## Oryza sativa Os01g0177200, Ubiquitin carboxyl-terminal hydrolase

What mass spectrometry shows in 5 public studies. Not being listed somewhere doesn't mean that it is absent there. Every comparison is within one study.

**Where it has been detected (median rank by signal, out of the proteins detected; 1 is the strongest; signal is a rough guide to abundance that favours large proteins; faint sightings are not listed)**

- seed  #770 of 6000 (1 study)
- seedling  #690 of 4200 (1 study)
- cultured cells  #560 of 1900 (1 study)
- leaf  #1200 of 7500 (3 studies, 880 to 2900)